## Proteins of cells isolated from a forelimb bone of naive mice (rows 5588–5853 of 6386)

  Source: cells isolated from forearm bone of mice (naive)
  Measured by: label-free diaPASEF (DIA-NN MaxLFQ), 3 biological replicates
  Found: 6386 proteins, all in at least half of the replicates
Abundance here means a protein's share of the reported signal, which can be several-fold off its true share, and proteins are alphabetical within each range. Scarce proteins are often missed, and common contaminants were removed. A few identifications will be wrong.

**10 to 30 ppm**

| gene | name |
| --- | --- |
| A2ml1 | Alpha-2-macroglobulin-like protein 1 |
| Ahsa2 | Activator of 90 kDa heat shock protein ATPase homolog 2 |
| Aim2 | Interferon-inducible protein AIM2 |
| Alg5 | Dolichyl-phosphate beta-glucosyltransferase |
| Arfip2 | Arfaptin-2 |
| Arhgap27 | Rho GTPase-activating protein 27 |
| Armc6 | Armadillo repeat-containing protein 6 |
| Atp6v1g2 | V-type proton ATPase subunit G 2 |
| AU041133 | Expressed sequence AU041133 |
| Banp | Protein BANP |
| Becn1 | Beclin-1 |
| Bod1 | Biorientation of chromosomes in cell division protein 1 |
| Brpf1 | Peregrin |
| Btbd8 | BTB/POZ domain-containing protein 8 |
| C2cd2 | C2 domain-containing protein 2 |
| Capn5 | Calpain-5 |
| Carnmt1 | Carnosine N-methyltransferase |
| Cenpf | Centromere protein F |
| Cenpt | Centromere protein T |
| Chd1l | Chromodomain-helicase-DNA-binding protein 1-like |
| Chmp5 | Charged multivesicular body protein 5 |
| Colec12 | Collectin-12 |
| Cox7a2l | Cytochrome c oxidase subunit 7A2-like, mitochondrial |
| Cpped1 | Serine/threonine-protein phosphatase CPPED1 |
| Csrp3 | Cysteine and glycine-rich protein 3 |
| Dach1 | Dachshund homolog 1 |
| Dcaf13 | DDB1- and CUL4-associated factor 13 |
| Dda1 | DET1- and DDB1-associated protein 1 |
| Ddx51 | ATP-dependent RNA helicase DDX51 |
| Dgka | Diacylglycerol kinase alpha |
| Dmd | Dystrophin |
| Dop1a | Protein DOP1A |
| Dsp | Desmoplakin |
| Dtnb/Dtna | Dystrobrevin beta |
| E2f2 | Transcription factor E2F2 |
| Egfr | Epidermal growth factor receptor |
| Ets1 | Protein C-ets-1 |
| Fahd2a | Oxaloacetate tautomerase Fahd2a, mitochondrial |
| Fam20b | Glycosaminoglycan xylosylkinase |
| Fancd2 | Fanconi anemia group D2 protein homolog |
| Fap | Prolyl endopeptidase FAP |
| Fbxl20 | F-box/LRR-repeat protein 20 |
| Fn3k | Fructosamine-3-kinase |
| Gdpgp1 | GDP-D-glucose phosphorylase 1 |
| Ghitm | Growth hormone-inducible transmembrane protein |
| Gm14151 | Predicted gene 14147 |
| Gramd1b | Protein Aster-B |
| Gskip | GSK3B-interacting protein |
| Gstt1 | Glutathione S-transferase theta-1 |
| Hhatl | Protein-cysteine N-palmitoyltransferase HHAT-like protein |
| Hirip3 | HIRA-interacting protein 3 |
| Hmgxb4 | HMG box domain-containing 4 |
| Iap | IgE-binding protein |
| Ifi203 | Interferon-activable protein 203 |
| Il18 | Interleukin-18 |
| Il1r2 | Interleukin-1 receptor type 2 |
| Irf4 | Interferon regulatory factor 4 |
| Kdm5a | Lysine-specific demethylase 5A |
| Kdm6a | Lysine-specific demethylase 6A |
| Lias | Lipoyl synthase, mitochondrial |
| Lin54 | Protein lin-54 homolog |
| Lpl | Lipoprotein lipase |
| Mafk | Transcription factor MafK |
| Maz | Myc-associated zinc finger protein |
| Mettl7a1 | Methyltransferase-like 7A1 |
| Mfn1 | Mitofusin-1 |
| Mrps15 | Small ribosomal subunit protein uS15m |
| Mrps24 | Small ribosomal subunit protein uS3m |
| Mrps35 | Small ribosomal subunit protein mS35 |
| Mtpap | Poly(A) RNA polymerase, mitochondrial |
| Mtr | Methionine synthase |
| Mtres1 | Mitochondrial transcription rescue factor 1 |
| Mzt2 | Mitotic-spindle organizing protein 2 |
| Ndufa1 | NADH dehydrogenase [ubiquinone] 1 alpha subcomplex subunit 1 |
| Nfkbie | NF-kappa-B inhibitor epsilon |
| Nherf2 | Na(+)/H(+) exchange regulatory cofactor NHE-RF2 |
| Nrde2 | Nuclear exosome regulator NRDE2 |
| Nsmce2 | E3 SUMO-protein ligase NSE2 |
| Nudt7 | Peroxisomal coenzyme A diphosphatase NUDT7 |
| Oplah | 5-oxoprolinase |
| Pafah2 | Platelet-activating factor acetylhydrolase 2, cytoplasmic |
| Pank4 | 4'-phosphopantetheine phosphatase |
| Parp4 | Protein mono-ADP-ribosyltransferase PARP4 |
| Pax5 | Paired box protein Pax-5 |
| Pde5a | cGMP-specific 3',5'-cyclic phosphodiesterase |
| Pet117 | Protein PET117 homolog, mitochondrial |
| Pex3 | Peroxisomal biogenesis factor 3 |
| Pgs1 | CDP-diacylglycerol--glycerol-3-phosphate 3-phosphatidyltransferase, mitochondrial |
| Pik3cb | Phosphatidylinositol 4,5-bisphosphate 3-kinase catalytic subunit beta isoform |
| Poc5 | Centrosomal protein POC5 |
| Polb | DNA polymerase beta |
| Polr2h | DNA-directed RNA polymerases I, II, and III subunit RPABC3 |
| Pop1 | Processing of 1, ribonuclease P/MRP family, (S. cerevisiae) |
| Ppt2 | Lysosomal thioesterase PPT2 |
| Prnp | Major prion protein |
| Psmg1 | Proteasome assembly chaperone 1 |
| Q149G0 | UPF0561 protein C2orf68 homolog |
| Ralgapb | Ral GTPase-activating protein subunit beta |
| Rbm45 | RNA-binding protein 45 |
| Rsrc2 | Arginine/serine-rich coiled-coil protein 2 |
| Rxrb | Retinoic acid receptor RXR-beta |
| S100a1 | Protein S100-A1 |
| Sap30 | Histone deacetylase complex subunit SAP30 |
| Sco1 | Protein SCO1 homolog, mitochondrial |
| Sdsl | Serine dehydratase-like |
| Sec24a | Protein transport protein Sec24A |
| Senp1 | Sentrin-specific protease 1 |
| Sh2b2 | SH2B adapter protein 2 |
| Sh2d4a | SH2 domain-containing protein 4A |
| Slc29a3 | Equilibrative nucleoside transporter 3 |
| Slc35f6 | Solute carrier family 35 member F6 |
| Slc4a7 | Sodium bicarbonate cotransporter 3 |
| Slu7 | Pre-mRNA-splicing factor SLU7 |
| Spryd4 | SPRY domain-containing protein 4 |
| Suz12 | Polycomb protein Suz12 |
| Synj2 | Synaptojanin-2 |
| Sytl1 | Synaptotagmin-like protein 1 |
| Tbc1d8 | TBC1 domain family member 8 |
| Tjp1 | Tight junction protein 1 |
| Tktl1 | Transketolase-like protein 1 |
| Tmc6 | Transmembrane channel-like protein 6 |
| Tmed8 | Protein TMED8 |
| Tmem192 | Transmembrane protein 192 |
| Tmub1 | Transmembrane and ubiquitin-like domain-containing protein 1 |
| Trim21 | E3 ubiquitin-protein ligase TRIM21 |
| Trip10 | Cdc42-interacting protein 4 |
| Trpm7 | Transient receptor potential cation channel subfamily M member 7 |
| Trpv2 | Transient receptor potential cation channel subfamily V member 2 |
| Tsc1 | Hamartin |
| Tsc22d1 | TSC22 domain family protein 1 |
| Ttc4 | Tetratricopeptide repeat protein 4 |
| Ttf2 | Transcription termination factor 2 |
| Ubash3b | Ubiquitin-associated and SH3 domain-containing protein B |
| Ube3c | Ubiquitin-protein ligase E3C |
| Vps28 | Vacuolar protein sorting-associated protein 28 homolog |
| Wars2 | Tryptophan--tRNA ligase, mitochondrial |
| Wdr11 | WD repeat-containing protein 11 |
| Wdr48 | WD repeat-containing protein 48 |
| Zfx | Zinc finger X-chromosomal protein |
| Zfyve1 | Zinc finger FYVE domain-containing protein 1 |
| Zmym1 | Zinc finger, MYM domain-containing 1 |
| Znf668 | Zinc finger protein 668 |
| Zng1 | Zinc-regulated GTPase metalloprotein activator 1 |

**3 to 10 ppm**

| symbol | description |
| --- | --- |
| Abca2 | ATP-binding cassette sub-family A member 2 |
| Acad11 | Acyl-CoA dehydrogenase family member 11 |
| Acad12 | Acyl-Coenzyme A dehydrogenase family, member 12 |
| Angel2 | Protein angel homolog 2 |
| Ap5z1 | AP-5 complex subunit zeta-1 |
| Arfgap3 | ADP-ribosylation factor GTPase-activating protein 3 |
| Asxl2 | Putative Polycomb group protein ASXL2 |
| Bank1 | B-cell scaffold protein with ankyrin repeats |
| Bloc1s4 | Biogenesis of lysosome-related organelles complex 1 subunit 4 |
| Brms1 | Breast cancer metastasis-suppressor 1 homolog |
| Capn7 | Calpain-7 |
| Cask | Peripheral plasma membrane protein CASK |
| Cblb | E3 ubiquitin-protein ligase CBL-B |
| Cdh12 | Cadherin-12 |
| Cep192 | Centrosomal protein 192 |
| Chlsn | Cholesin |
| Cln5 | Bis(monoacylglycero)phosphate synthase CLN5 |
| Cma1 | Chymase |
| Coa5 | Cytochrome c oxidase assembly factor 5 |
| Coil | Coilin |
| Coq10a | Coenzyme Q10A |
| Coro2a | Coronin-2A |
| Cpb2 | Carboxypeptidase B2 |
| Crtc3 | CREB-regulated transcription coactivator 3 |
| Cxcl12 | Stromal cell-derived factor 1 |
| Cyb5r1 | NADH-cytochrome b5 reductase 1 |
| Dapk2 | Death-associated protein kinase 2 |
| Ddx55 | ATP-dependent RNA helicase DDX55 |
| Dhrsx | Polyprenol dehydrogenase |
| Dhx30 | ATP-dependent RNA helicase DHX30 |
| Dop1b | Protein DOP1B |
| Dync2li1 | Cytoplasmic dynein 2 light intermediate chain 1 |
| Elmo2 | Engulfment and cell motility protein 2 |
| Emc10 | ER membrane protein complex subunit 10 |
| Emg1 | Ribosomal RNA small subunit methyltransferase NEP1 |
| Epsti1 | Epithelial-stromal interaction protein 1 |
| Erich1 | Glutamate-rich 1 |
| Esam | Endothelial cell-selective adhesion molecule |
| Faah | Fatty-acid amide hydrolase 1 |
| Fads1 | Acyl-CoA (8-3)-desaturase |
| Fbxo6 | F-box only protein 6 |
| Fdx1 | Adrenodoxin, mitochondrial |
| Frmpd4 | FERM and PDZ domain-containing protein 4 |
| Fstl1 | Follistatin-related protein 1 |
| Gamt | Guanidinoacetate N-methyltransferase |
| Gba2 | Non-lysosomal glucosylceramidase |
| Gramd4 | GRAM domain-containing protein 4 |
| Grcc10 | Protein C10 |
| Gzma | Granzyme A |
| H2-Oa | H2-O alpha |
| Haus2 | HAUS augmin-like complex subunit 2 |
| Haus8 | HAUS augmin-like complex subunit 8 |
| Hdac5 | Histone deacetylase 5 |
| Helz2 | 3'-5' exoribonuclease HELZ2 |
| Hint3 | Adenosine 5'-monophosphoramidase HINT3 |
| Hspb7 | Heat shock protein beta-7 |
| Ints2 | Integrator complex subunit 2 |
| Iscu | Iron-sulfur cluster assembly enzyme ISCU |
| Islr | Immunoglobulin superfamily containing leucine-rich repeat protein |
| Itpk1 | Inositol-tetrakisphosphate 1-kinase |
| Jpt1 | Jupiter microtubule associated homolog 1 |
| Kat8 | Histone acetyltransferase KAT8 |
| Kif18b | Kinesin-like protein KIF18B |
| Kit | Mast/stem cell growth factor receptor Kit |
| Klc2 | Kinesin light chain 2 |
| Klkb1 | Plasma kallikrein |
| Klrb1a/Klrb1b/Klrb1c | Killer cell lectin-like receptor subfamily B member 1A |
| Kmo | Kynurenine 3-monooxygenase |
| Kyat1 | Kynurenine--oxoglutarate transaminase 1 |
| L2hgdh | L-2-hydroxyglutarate dehydrogenase, mitochondrial |
| Ldah | Lipid droplet-associated hydrolase |
| Lrch1 | Leucine-rich repeat and calponin homology domain-containing protein 1 |
| Map3k6 | Mitogen-activated protein kinase kinase kinase 6 |
| Mettl1 | tRNA (guanine-N(7)-)-methyltransferase |
| Mgmt | Methylated-DNA--protein-cysteine methyltransferase |
| Mrpl21 | Large ribosomal subunit protein bL21m |
| Mrpl23 | Large ribosomal subunit protein uL23m |
| Mrpl49 | Large ribosomal subunit protein mL49 |
| Mrps18c | Small ribosomal subunit protein bS18m |
| Msh3 | DNA mismatch repair protein Msh3 |
| Mtrf1 | Peptide chain release factor 1, mitochondrial |
| Muc13 | Mucin-13 |
| Naa35 | N-alpha-acetyltransferase 35, NatC auxiliary subunit |
| Nfkbib | NF-kappa-B inhibitor beta |
| Nmt2 | Glycylpeptide N-tetradecanoyltransferase 2 |
| Nqo1 | NAD(P)H dehydrogenase [quinone] 1 |
| Ormdl2 | ORM1-like protein 2 |
| Ostm1 | Osteopetrosis-associated transmembrane protein 1 |
| Parva | Alpha-parvin |
| Patl1 | Protein PAT1 homolog 1 |
| Pi4k2b | Phosphatidylinositol 4-kinase type 2-beta |
| Plau | Urokinase-type plasminogen activator |
| Pno1 | RNA-binding protein PNO1 |
| Prmt6 | Protein arginine N-methyltransferase 6 |
| Ptpn22 | Tyrosine-protein phosphatase non-receptor type 22 |
| Pwwp3a | PWWP domain-containing DNA repair factor 3A |
| Q9CRC3 | UPF0235 protein C15orf40 homolog |
| Rapgef1 | Rap guanine nucleotide exchange factor (GEF) 1 |
| Rgs12 | Regulator of G-protein signaling 12 |
| Ring1 | E3 ubiquitin-protein ligase RING1 |
| Rnase6 | Ribonuclease K6 |
| Rpf2 | Ribosome production factor 2 homolog |
| Rras2 | Ras-related protein R-Ras2 |
| Rtn4ip1 | NAD(P)H oxidoreductase RTN4IP1, mitochondrial |
| Ryr3/Ryr1/Ryr2 | Ryanodine receptor 3 |
| S100b | Protein S100-B |
| Sestd1 | SEC14 domain and spectrin repeat-containing protein 1 |
| Slc12a2 | Solute carrier family 12 member 2 |
| Srp19 | Signal recognition particle 19 kDa protein |
| Tbc1d10a | TBC1 domain family member 10A |
| Tbc1d8b | TBC1 domain family member 8B |
| Tcf20 | Transcription factor 20 |
| Tmppe | Transmembrane protein with metallophosphoesterase domain |
| Trappc14 | Trafficking protein particle complex subunit 14 |
| Trerf1 | Transcriptional-regulating factor 1 |
| Trim56 | E3 ubiquitin-protein ligase TRIM56 |
| Tsr1 | Pre-rRNA-processing protein TSR1 homolog |
| Ttc19 | Tetratricopeptide repeat protein 19, mitochondrial |
| Vars2 | Valine--tRNA ligase, mitochondrial |
| Vmp1 | Vacuole membrane protein 1 |
| Vps35l | VPS35 endosomal protein-sorting factor-like |
| Wdr74 | WD repeat-containing protein 74 |
| Znf280c | Zinc finger protein 280C |